== Lipids of SKOV3ip1 human ovarian cancer cells cultured alone (positive-mode LC-MS) ==

SKOV3ip1 is a derivative of the human ovarian cancer line SKOV3 selected by intraperitoneal passage for its ability to spread in the peritoneal cavity. Here the cells were cultured for 4 hours without adipocytes, as the control for co-culture with primary human omental adipocytes. Complex lipids were profiled by reversed-phase UHPLC-QTOF mass spectrometry in positive ion mode.

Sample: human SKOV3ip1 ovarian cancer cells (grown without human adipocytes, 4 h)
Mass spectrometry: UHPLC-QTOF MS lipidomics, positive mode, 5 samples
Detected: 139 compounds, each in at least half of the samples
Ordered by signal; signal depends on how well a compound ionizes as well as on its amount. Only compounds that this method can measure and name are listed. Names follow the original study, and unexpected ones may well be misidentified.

PC 18:1_16:0
PC P-34:1
PC 32:1
PC 36:2
SM 18:1;O2/16:0
PC P-32:0
PC 16:0_16:0
PC 30:0
PC P-34:2
PC 34:2
PC 36:4
SM 18:1;O2/24:1
PC P-36:2
PC 36:1
SM 34:1;O2
SM 42:1;O2
PC P-38:5
PC O-16:0/20:3
PC P-36:4
PC P-32:1
SM 40:1;O2
PE P-36:5
PC 33:1
PE 38:4
PC 36:3
PC 38:4
PC P-34:0
PC P-38:6
PC 38:2
SM 18:2;O2/24:1
PC 38:6
SM 42:2;O2
PE P-38:6
PC 36:5
SM 16:1;O2/20:0
PC P-38:4
PC 32:0
SM 34:0;O2
PC 31:0
SM 18:1;O2/16:1
PC P-36:3
PC 38:5
PE P-34:1
PC 32:2
PC 37:4
PC P-38:3
PC 32:3
PC P-36:5
SM 16:1;O2/20:1
SM 40:2;O2
PC 38:3
PC 37:2
PE 36:4
PC 34:0
PC 35:2
PC P-40:7
PC 40:7
PE P-38:4
SM 38:2
SM 18:1;O2/21:0
SM 38:1;O2
SM 18:1;O2/14:0
PC 35:1
PE P-40:6
SM 18:2;O2/23:0
PE P-38:5
PC P-34:3
PC 34:3
PC 30:1
Cer 42:2;O2
SM 33:1;O2
SM 41:1;O2
PC 40:6
PC 33:0
DG 36:2
PC P-40:6
PC P-40:5
Cer 42:1;O2
DG 34:1
PE P-36:1
PE P-38:3
PS 36:2
PE 18:0_18:1
Choline
PC 28:0
GlcCer 42:2;O2
GlcCer 42:1;O2
Cholesterol
PE P-38:2
PC P-40:4
PC 33:2
PC 40:5
PE 36:5
LPC 16:0
Cer 40:1;O2
SM 44:2;O2
GlcCer 40:1;O2
PC 40:3
PC P-40:8
PC 40:4
LPC P-16:0
SM 34:2;O2
PE P-40:4
PC 37:5
PE P-38:1
CAR 18:1
PC 35:3
CAR 16:0
Nicotinamide
LPC 18:1
PE P-34:2
CE 18:1
PC P-42:5
SM 36:2;O2
SM 32:1;O2
DG 38:4
PE 34:0
Carnitine
PC 34:4
SM 18:0;O2/14:0
PC P-42:4
CAR 14:0
LPC P-18:1
DG 36:3
CAR 2:0
GalCer 18:1;O2/24:1
PC 38:7
SM 18:2;O2/14:0
CAR 16:1
LPC P-16:1
LPC O-18:0
PC P-44:5
Cer 18:1;O2/23:0
LPC 18:0
LacCer 18:1;O2/24:1
PC 40:8
CAR 18:0
CE 18:2
LPC 18:2

Phosphatidylcholines lead the list, with PC 16:0_18:1 well ahead, alongside ether-linked PC species and sphingomyelin with a palmitoyl chain, a typical membrane composition for cultured epithelial cancer cells. Triacylglycerols are not among the higher-ranked species, in contrast to fat cells.